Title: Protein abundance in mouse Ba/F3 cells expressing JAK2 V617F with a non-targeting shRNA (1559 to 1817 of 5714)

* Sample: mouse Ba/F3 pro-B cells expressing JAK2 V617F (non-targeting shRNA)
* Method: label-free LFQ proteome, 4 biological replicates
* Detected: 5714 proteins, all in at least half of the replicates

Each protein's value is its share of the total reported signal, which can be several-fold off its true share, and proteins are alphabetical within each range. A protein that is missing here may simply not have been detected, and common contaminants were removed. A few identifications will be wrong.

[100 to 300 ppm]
Gene name,Protein id,Description
Adam10,O35598,Disintegrin and metalloproteinase domain-containing protein 10
Anapc1,P53995,Anaphase-promoting complex subunit 1
Ankfy1,Q810B6,Rabankyrin-5
Atp5me,Q06185,"ATP synthase F(0) complex subunit e, mitochondrial"
Atp5mg,Q9CPQ8,"ATP synthase F(0) complex subunit g, mitochondrial"
Ccdc12,Q8R344,Coiled-coil domain-containing protein 12
Cnpy2,Q9QXT0,Protein canopy homolog 2
Cox17,P56394,Cytochrome c oxidase copper chaperone
Cwc15,Q9JHS9,Spliceosome-associated protein CWC15 homolog
Cyfip1,Q7TMB8,Cytoplasmic FMR1-interacting protein 1
Ddx20,Q9JJY4,Probable ATP-dependent RNA helicase DDX20
Eif2b3,B1AUN2,Translation initiation factor eIF2B subunit gamma
Eif2b5,Q8CHW4,Translation initiation factor eIF2B subunit epsilon
Faf1,P54731,FAS-associated factor 1
Fli1,P26323,Friend leukemia integration 1 transcription factor
Fmnl1,Q9JL26,Formin-like protein 1
Ints1,Q6P4S8,Integrator complex subunit 1
Lamp1,P11438,Lysosome-associated membrane glycoprotein 1
Memo1,Q91VH6,Protein MEMO1
Morf4l2,Q9R0Q4,Mortality factor 4-like protein 2
Mtch2,Q791V5,Mitochondrial carrier homolog 2
Ncor1,Q60974,Nuclear receptor corepressor 1
Ndufa9,Q9DC69,"NADH dehydrogenase [ubiquinone] 1 alpha subcomplex subunit 9, mitochondrial"
Nudcd1,Q6PIP5,NudC domain-containing protein 1
Pepd,Q11136,Xaa-Pro dipeptidase
Pold2,O35654,DNA polymerase delta subunit 2
Ppan,Q91YU8,Suppressor of SWI4 1 homolog
Psmb9,P28076,Proteasome subunit beta type-9
Psme3ip1,Q91WE2,PSME3-interacting protein
Rbm12,Q8R4X3,RNA-binding protein 12
Rfc5,Q9D0F6,Replication factor C subunit 5
Rnf114,Q9ET26,E3 ubiquitin-protein ligase RNF114
Sfxn3,Q91V61,Sideroflexin-3
Taok3,Q8BYC6,Serine/threonine-protein kinase TAO3
Tex10,Q3URQ0,Testis-expressed protein 10
Tiprl,Q8BH58,TIP41-like protein
Uck2,Q99PM9,Uridine-cytidine kinase 2
Usp48,Q3V0C5,Ubiquitin carboxyl-terminal hydrolase 48
Ythdf3,Q8BYK6,YTH domain-containing family protein 3

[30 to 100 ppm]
Gene name,Accession,Description
Aak1,Q3UHJ0,AP2-associated protein kinase 1
Abcf3,Q8K268,ATP-binding cassette sub-family F member 3
Acaa1a/Acaa1b,Q921H8,"3-ketoacyl-CoA thiolase A, peroxisomal"
Acads,Q07417,"Short-chain specific acyl-CoA dehydrogenase, mitochondrial"
Acot7,Q91V12,Cytosolic acyl coenzyme A thioester hydrolase
Acot9/Acot10,Q9R0X4,"Acyl-coenzyme A thioesterase 9, mitochondrial"
Acy1,Q99JW2,Aminoacylase-1
Adgrg1,Q8K209,Adhesion G-protein coupled receptor G1
Agfg1,Q8K2K6,Arf-GAP domain and FG repeat-containing protein 1
Ahcyl1,Q80SW1,S-adenosylhomocysteine hydrolase-like protein 1
Ankhd1,E9PUR0,Ankyrin repeat and KH domain containing 1
Ankrd44,B2RXR6,Serine/threonine-protein phosphatase 6 regulatory ankyrin repeat subunit B
Ap3d1,O54774,AP-3 complex subunit delta-1
Apool,Q78IK4,MICOS complex subunit Mic27
Arf4,P61750,ADP-ribosylation factor 4
Arfgef1,G3X9K3,Brefeldin A-inhibited guanine nucleotide-exchange protein 1
Arfip1,G5E8V9,Arfaptin-1
Arhgef7,Q9ES28,Rho guanine nucleotide exchange factor 7
Arih1,Q9Z1K5,E3 ubiquitin-protein ligase ARIH1
Atad3a,Q925I1,ATPase family AAA domain-containing protein 3A
Atp13a1,Q9EPE9,Endoplasmic reticulum transmembrane helix translocase
Atp6v1e1,P50518,V-type proton ATPase subunit E 1
B2m,P01887,Beta-2-microglobulin
Baz1a,O88379,Bromodomain adjacent to zinc finger domain protein 1A
Bola1,Q9D8S9,BolA-like protein 1
Brat1,Q8C3R1,Integrator complex assembly factor BRAT1
Bri3bp,Q8BXV2,BRI3-binding protein
Btaf1,E9QAE3,B-TFIID TATA-box binding protein associated factor 1
Card9,A2AIV8,Caspase recruitment domain-containing protein 9
Ccdc22,Q9JIG7,Coiled-coil domain-containing protein 22
Ccdc47,Q9D024,PAT complex subunit CCDC47
Cdk4,P30285,Cyclin-dependent kinase 4
Cenpf,E9Q3P4,Centromere protein F
Chaf1b,Q9D0N7,Chromatin assembly factor 1 subunit B
Chchd2,Q9D1L0,Coiled-coil-helix-coiled-coil-helix domain-containing protein 2
Ciao1,Q99KN2,Probable cytosolic iron-sulfur protein assembly protein CIAO1
Cip2a,Q8BWY9,Protein CIP2A
Clasp1,Q80TV8,CLIP-associating protein 1
Clpx,Q9JHS4,"ATP-dependent clpX-like chaperone, mitochondrial"
Cmtm7,Q9ESD6,CKLF-like MARVEL transmembrane domain-containing protein 7
Cops6,O88545,COP9 signalosome complex subunit 6
Cox7a2,P48771,"Cytochrome c oxidase subunit 7A2, mitochondrial"
Cpox,P36552,"Oxygen-dependent coproporphyrinogen-III oxidase, mitochondrial"
Cpsf1,Q9EPU4,Cleavage and polyadenylation specificity factor subunit 1
Cpt2,P52825,"Carnitine O-palmitoyltransferase 2, mitochondrial"
Cstf1,Q99LC2,Cleavage stimulation factor subunit 1
Cstf3,Q99LI7,Cleavage stimulation factor subunit 3
Ctsb,P10605,Cathepsin B
Cwc22,Q8C5N3,Pre-mRNA-splicing factor CWC22 homolog
Cwf19l1,Q8CI33,CWF19-like protein 1
Cyb5a,P56395,Cytochrome b5
Cyp51a1,Q8K0C4,Lanosterol 14-alpha demethylase
Dap3,Q9ER88,Small ribosomal subunit protein mS29
Dcaf13,Q6PAC3,DDB1- and CUL4-associated factor 13
Ddx24,Q9ESV0,ATP-dependent RNA helicase DDX24
Ddx47,Q9CWX9,Probable ATP-dependent RNA helicase DDX47
Dhx38,Q80X98,Pre-mRNA-splicing factor ATP-dependent RNA helicase PRP16
Dok1,P97465,Docking protein 1
Dr1,Q91WV0,Protein Dr1
Echs1,Q8BH95,"Enoyl-CoA hydratase, mitochondrial"
Edc3,Q8K2D3,Enhancer of mRNA-decapping protein 3
Eea1,Q8BL66,Early endosome antigen 1
Eif1ad,Q3THJ3,Probable RNA-binding protein EIF1AD
Eif2ak2,Q03963,"Interferon-induced, double-stranded RNA-activated protein kinase"
Elp3,Q9CZX0,Elongator complex protein 3
Emc8,O70378,ER membrane protein complex subunit 8
Eps15l1,Q60902,Epidermal growth factor receptor substrate 15-like 1
Erp29,P57759,Endoplasmic reticulum resident protein 29
Esf1,Q3V1V3,ESF1 homolog
Exosc4,Q921I9,Exosome complex component RRP41
Fads2,Q9Z0R9,Acyl-CoA 6-desaturase
Fam98b,Q80VD1,Protein FAM98B
Fip1l1,Q9D824,Pre-mRNA 3'-end-processing factor FIP1
Fkbp15,Q6P9Q6,FK506-binding protein 15
Fkbp2,P45878,Peptidyl-prolyl cis-trans isomerase FKBP2
Fut8,Q9WTS2,"Alpha-(1,6)-fucosyltransferase"
Gaa,P70699,Lysosomal alpha-glucosidase
Galk2,Q68FH4,N-acetylgalactosamine kinase
Gatad2a,Q8CHY6,Transcriptional repressor p66 alpha
Gatad2b,Q8VHR5,Transcriptional repressor p66-beta
Gemin4,Q6P6L6,Gem (Nuclear organelle) associated protein 4
Git1,Q68FF6,ARF GTPase-activating protein GIT1
Gmppb,Q8BTZ7,Mannose-1-phosphate guanylyltransferase catalytic subunit beta
Golga3,E9QP99,Golgin A3
Grwd1,Q810D6,Glutamate-rich WD repeat-containing protein 1
Gtf2b,P62915,Transcription initiation factor IIB
Gtf2e2,Q9D902,General transcription factor IIE subunit 2
Hat1,Q8BY71,Histone acetyltransferase type B catalytic subunit
Hexa,P29416,Beta-hexosaminidase subunit alpha
Hexim1,Q8R409,Protein HEXIM1
Hypk,Q9CR41,Huntingtin-interacting protein K
Icam2,P35330,Intercellular adhesion molecule 2
Impa2,Q91UZ5,Inositol monophosphatase 2
Ipo8,Q7TMY7,Importin-8
Isoc1,Q91V64,Isochorismatase domain-containing protein 1
Itpa,Q9D892,Inosine triphosphate pyrophosphatase
Kif20b,Q80WE4,Kinesin-like protein KIF20B
Kifc1,Q9QWT9,Kinesin-like protein KIFC1
Klc1,O88447,Kinesin light chain 1
Klhdc4,Q921I2,Kelch domain-containing protein 4
Larp7,Q05CL8,La-related protein 7
Lig3,P97386,DNA ligase 3
Lrrfip1,Q3UZ39,Leucine-rich repeat flightless-interacting protein 1
Lsg1,Q3UM18,Large subunit GTPase 1 homolog
Lsm12,Q9D0R8,Protein LSM12
Lsm4,Q9QXA5,U6 snRNA-associated Sm-like protein LSm4
Ltn1,Q6A009,E3 ubiquitin-protein ligase listerin
Lyn,P25911,Tyrosine-protein kinase Lyn
Lypla1,P97823,Acyl-protein thioesterase 1
Mia3,Q8BI84,Transport and Golgi organization protein 1 homolog
Micall2,Q3TN34,MICAL-like protein 2
Mrpl37,Q921S7,Large ribosomal subunit protein mL37
Mrps22,Q9CXW2,Small ribosomal subunit protein mS22
Mrps30,Q9D0G0,Large ribosomal subunit protein mL65
Mtx1,P47802,Metaxin-1
Mvd,Q99JF5,Diphosphomevalonate decarboxylase
Myef2,Q8C854,Myelin expression factor 2
Naa25,Q8BWZ3,"N-alpha-acetyltransferase 25, NatB auxiliary subunit"
Ncf2,O70145,Neutrophil cytosol factor 2
Nckap1l,Q8K1X4,Nck-associated protein 1-like
Ncln,Q8VCM8,BOS complex subunit NCLN
Ndufa10,Q99LC3,"NADH dehydrogenase [ubiquinone] 1 alpha subcomplex subunit 10, mitochondrial"
Ndufab1,Q9CR21,"Acyl carrier protein, mitochondrial"
Ndufs4,Q9CXZ1,"NADH dehydrogenase [ubiquinone] iron-sulfur protein 4, mitochondrial"
Ndufv2,Q9D6J6,"NADH dehydrogenase [ubiquinone] flavoprotein 2, mitochondrial"
Nhp2,Q9CRB2,H/ACA ribonucleoprotein complex subunit 2
Noc4l,Q8BHY2,Nucleolar complex protein 4 homolog
Nol8,Q3UHX0,Nucleolar protein 8
Nop14,Q8R3N1,Nucleolar protein 14
Nt5c,Q9JM14,"5'(3')-deoxyribonucleotidase, cytosolic type"
Papss1,Q60967,Bifunctional 3'-phosphoadenosine 5'-phosphosulfate synthase 1
Pdcd6,P12815,Programmed cell death protein 6
Pdlim1,O70400,PDZ and LIM domain protein 1
Pfkm,P47857,"ATP-dependent 6-phosphofructokinase, muscle type"
Pigs,Q6PD26,GPI-anchor transamidase component PIGS
Ppie,Q9QZH3,Peptidyl-prolyl cis-trans isomerase E
Ppil1,Q9D0W5,Peptidyl-prolyl cis-trans isomerase-like 1
Ppp1r8,Q8R3G1,Nuclear inhibitor of protein phosphatase 1
Ppp4r2,Q0VGB7,Serine/threonine-protein phosphatase 4 regulatory subunit 2
Prim2,P33610,DNA primase large subunit
Prkca,P20444,Protein kinase C alpha type
Prkcd,P28867,Protein kinase C delta type
Prodh,Q9WU79,"Proline dehydrogenase 1, mitochondrial"
Prpsap2,Q8R574,Phosphoribosyl pyrophosphate synthase-associated protein 2
Prrc2a,Q7TSC1,Protein PRRC2A
Psmd10,Q9Z2X2,26S proteasome non-ATPase regulatory subunit 10
Ptgr3,Q8BGC4,Prostaglandin reductase-3
Pus10,Q9D3U0,tRNA pseudouridine synthase Pus10
Pwp1,Q99LL5,Periodic tryptophan protein 1 homolog
Pwp2,Q8BU03,Periodic tryptophan protein 2 homolog
Q9D937,Q9D937,Uncharacterized protein C11orf98 homolog
Qdpr,Q8BVI4,Dihydropteridine reductase
Rad51,Q08297,DNA repair protein RAD51 homolog 1
Rcsd1,Q3UZA1,CapZ-interacting protein
Rfc1,P35601,Replication factor C subunit 1
Riok1,Q922Q2,Serine/threonine-protein kinase RIO1
Ripor1,Q68FE6,Rho family-interacting cell polarization regulator 1
Rnmt,Q9D0L8,mRNA cap guanine-N(7) methyltransferase
Rps29,P62274,Small ribosomal subunit protein uS14
Rps6ka1,P18653,Ribosomal protein S6 kinase alpha-1
Rrp7a,Q9D1C9,Ribosomal RNA-processing protein 7 homolog A
Rrp9,Q91WM3,U3 small nucleolar RNA-interacting protein 2
Sacm1l,Q9EP69,Phosphatidylinositol-3-phosphatase SAC1
Sart3,Q9JLI8,"Spliceosome associated factor 3, U4/U6 recycling protein"
Sash3,Q8K352,SAM and SH3 domain-containing protein 3
Sbds,P70122,Ribosome maturation protein SBDS
Scfd1,Q8BRF7,Sec1 family domain-containing protein 1
Scrib,Q80U72,Protein scribble homolog
Sdcbp,O08992,Syntenin-1
Sec24c,G3X972,"SEC24 homolog C, COPII coat complex component"
Sephs1,Q8BH69,"Selenide, water dikinase 1"
Sh3gl1,Q62419,Endophilin-A2
Sin3a,Q60520,Paired amphipathic helix protein Sin3a
Slirp,Q9D8T7,"SRA stem-loop-interacting RNA-binding protein, mitochondrial"
Smarce1,O54941,SWI/SNF-related matrix-associated actin-dependent regulator of chromatin subfamily E member 1
Snap29,Q9ERB0,Synaptosomal-associated protein 29
Snx27,Q3UHD6,Sorting nexin-27
Snx6,Q6P8X1,Sorting nexin-6
Spag7,Q7TNE3,Sperm-associated antigen 7
Spcs2,Q9CYN2,Signal peptidase complex subunit 2
Sqstm1,Q64337,Sequestosome-1
Srprb,P47758,Signal recognition particle receptor subunit beta
Stat5b,P42232,Signal transducer and activator of transcription 5B
Strn,O55106,Striatin
Stt3b,Q3TDQ1,Dolichyl-diphosphooligosaccharide--protein glycosyltransferase subunit STT3B
Stxbp2,Q64324,Syntaxin-binding protein 2
Suz12,Q80U70,Polycomb protein Suz12
Tap2,P36371,Antigen peptide transporter 2
Tars2,Q3UQ84,"Threonine--tRNA ligase, mitochondrial"
Tbc1d15,Q9CXF4,TBC1 domain family member 15
Tbl1xr1,Q8BHJ5,F-box-like/WD repeat-containing protein TBL1XR1
Thumpd3,P97770,tRNA (guanine(6)-N(2))-methyltransferase THUMP3
Tm9sf3,Q9ET30,Transmembrane 9 superfamily member 3
Tma7,Q8K003,Translation machinery-associated protein 7
Tmx1,Q8VBT0,Thioredoxin-related transmembrane protein 1
Tnfaip8,Q921Z5,Tumor necrosis factor alpha-induced protein 8
Tpm4,Q6IRU2,Tropomyosin alpha-4 chain
Trim33,Q99PP7,E3 ubiquitin-protein ligase TRIM33
Trmt1,Q3TX08,tRNA (guanine(26)-N(2))-dimethyltransferase
Ttc1,Q91Z38,Tetratricopeptide repeat protein 1
Tubg1/Tubg2,P83887,Tubulin gamma-1 chain
Ube3a,O08759,Ubiquitin-protein ligase E3A
Ube4b,Q9ES00,Ubiquitin conjugation factor E4 B
Ubfd1,Q78JW9,Ubiquitin domain-containing protein UBFD1
Ubxn7,Q6P5G6,UBX domain-containing protein 7
Unc13d,B2RUP2,Protein unc-13 homolog D
Urod,P70697,Uroporphyrinogen decarboxylase
Vac14,Q80WQ2,Protein VAC14 homolog
Vps25,Q9CQ80,Vacuolar protein-sorting-associated protein 25
Vps26a,P40336,Vacuolar protein sorting-associated protein 26A
Vps26b,Q8C0E2,Vacuolar protein sorting-associated protein 26B
Vps35l,Q8BWQ6,VPS35 endosomal protein-sorting factor-like
Washc2,Q6PGL7,WASH complex subunit 2
Wbp11,Q923D5,WW domain-binding protein 11
Wdr3,Q8BHB4,WD repeat-containing protein 3
Wdr82,Q8BFQ4,WD repeat-containing protein 82
Xpot,Q9CRT8,Exportin-T
Zc3h11a,Q6NZF1,Zinc finger CCCH domain-containing protein 11A
Zc3h18,Q0P678,Zinc finger CCCH domain-containing protein 18
Znrd2,P56873,Protein ZNRD2